**Rattus norvegicus Similar to microfibrillar-associated protein 1 (Mfap1al1)**

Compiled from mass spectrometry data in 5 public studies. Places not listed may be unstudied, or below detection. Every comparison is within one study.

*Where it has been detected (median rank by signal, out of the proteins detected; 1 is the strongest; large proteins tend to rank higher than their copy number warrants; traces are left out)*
atrial cardiomyocytes	#2400 of 4400 (1 study)
bone marrow mesenchymal stromal cells	#3500 of 7300 (1 study)
testis	#3300 of 5600 (1 study)
cerebellum molecular layer	#3600 of 5100 (1 study)
glomerulus	#4100 of 6200 (1 study)
kidney tubules	#4100 of 5900 (1 study)